## PDIL5-4 Protein disulfide-isomerase 5-4, Arabidopsis thaliana

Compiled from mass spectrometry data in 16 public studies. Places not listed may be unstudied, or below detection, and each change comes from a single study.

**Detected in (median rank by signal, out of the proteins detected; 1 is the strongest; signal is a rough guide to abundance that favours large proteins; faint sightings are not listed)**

mature pollen | rank 1600 of 3700 (1 study)
seed | rank 2800 of 7800 (1 study)
whole plant | rank 3100 of 8400 (2 studies, 2200 to 4000)
root | rank 3100 of 7100 (4 studies, 2800 to 5600)
cell suspension culture | rank 2500 of 4800 (1 study)
seedling | rank 2500 of 4700 (3 studies, 1600 to 2900)
shoot | rank 4000 of 6100 (2 studies, 3600 to 4300)

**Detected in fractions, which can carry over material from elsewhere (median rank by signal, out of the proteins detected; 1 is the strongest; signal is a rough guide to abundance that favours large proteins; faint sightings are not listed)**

inflorescence, nuclei-enriched extract | rank 780 of 3200 (1 study)
root, plasma membrane | rank 1300 of 4800 (1 study)
seed, monosomes | rank 1700 of 6300 (1 study)

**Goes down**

seeds of Arabidopsis thaliana accession Cvi-0; imbibed (48 h) vs after-ripened seeds, monosomal fraction: 3.5-fold (n=3)
whole seedlings of Arabidopsis thaliana Col-0 grown 3 days in the dark; 24 h white light vs 0 h (etiolated): 2.7-fold (n=3)
whole seedlings of Arabidopsis thaliana Col-0 grown 3 days in the dark; 48 h white light vs 0 h (etiolated): 7.2-fold (n=3)
whole seedlings of Arabidopsis thaliana Col-0 grown 3 days in the dark; 72 h white light vs 0 h (etiolated): 21-fold (n=3)
whole seedlings of Arabidopsis thaliana Col-0 grown 3 days in the dark; 96 h white light vs 0 h (etiolated): 30-fold (n=3)
Arabidopsis thaliana Col-0 plants; carbon starvation vs control with carbon: quantified only in control (n=4)
Arabidopsis thaliana Col-0 plants; nitrogen starvation vs control with nitrogen: 2.6-fold (n=4)
Arabidopsis thaliana plants; nitrogen starvation vs control with nitrogen, in atg5 knockout: 1.6-fold (n=4)

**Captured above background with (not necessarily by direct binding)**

streptavidin pull-downs from roots of Arabidopsis thaliana seedlings fed biotin; CASP1-TurboID vs cytosolic TurboID: 9.8-fold (n=3)
streptavidin pull-downs from roots of Arabidopsis thaliana seedlings fed biotin; CASP1-TurboID vs plasma membrane TurboID (SYP122): 9.2-fold (n=3)